Amuc_1569 (Uncharacterized protein), Akkermansia muciniphila

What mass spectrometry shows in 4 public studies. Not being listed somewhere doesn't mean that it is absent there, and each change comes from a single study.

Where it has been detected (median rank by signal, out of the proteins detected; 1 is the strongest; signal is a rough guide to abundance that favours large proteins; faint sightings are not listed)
  cultured cells [rank 280 of 950 (2 studies, 180 to 370)]
  feces (Mus musculus with Bacteroides caecimuris with Akkermansia muciniphila) [rank 2100 of 3900 (1 study)]

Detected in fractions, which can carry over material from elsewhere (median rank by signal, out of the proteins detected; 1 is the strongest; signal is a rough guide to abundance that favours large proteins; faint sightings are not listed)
  cultured cells, extracellular vesicles [rank 200 of 1200 (1 study)]

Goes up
  added Akkermansia muciniphila vs Bacteroides caecimuris alone, in control mice — feces of gnotobiotic mice colonized with Bacteroides caecimuris — quantified only in wild type, +Akkermansia (n=6)
  added Akkermansia muciniphila vs Bacteroides caecimuris alone, in Hsp60-deleted mice — feces of gnotobiotic mice colonized with Bacteroides caecimuris — quantified only in Hsp60 deletion, +Akkermansia (n=6)

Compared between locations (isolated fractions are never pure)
  extracellular vesicles vs EV-free supernatant — secreted fractions of Akkermansia muciniphila culture medium — 41× higher (n=3)